== IDH3A (Isocitrate dehydrogenase) in Gallus gallus ==

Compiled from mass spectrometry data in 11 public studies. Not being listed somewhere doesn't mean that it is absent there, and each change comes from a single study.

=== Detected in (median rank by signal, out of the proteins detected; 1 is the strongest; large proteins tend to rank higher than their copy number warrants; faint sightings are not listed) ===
• breast muscle [#210 of 840 (2 studies, 180 to 240)]
• brain [#600 of 6300 (1 study)]
• DT40 cells [#560 of 5100 (2 studies, 530 to 590)]
• midbrain [#770 of 5800 (1 study)]
• liver [#770 of 5300 (1 study)]
• chondrogenic micromass culture [#1100 of 5900 (1 study)]
• bursa of Fabricius (Gallus gallus with Reticuloendotheliosis virus) [#1100 of 5600 (1 study)]

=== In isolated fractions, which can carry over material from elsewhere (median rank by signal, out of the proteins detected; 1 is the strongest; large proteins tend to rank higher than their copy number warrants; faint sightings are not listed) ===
• pectoralis major muscle, sarcoplasmic reticulum [#330 of 1700 (1 study)]
• DT40 cells, chromatin [#1400 of 5700 (1 study)]

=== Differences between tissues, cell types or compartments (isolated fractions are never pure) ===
• migrasomes (trypsin) vs cell body — Gallus gallus embryo cells — 2.1× higher (n=2)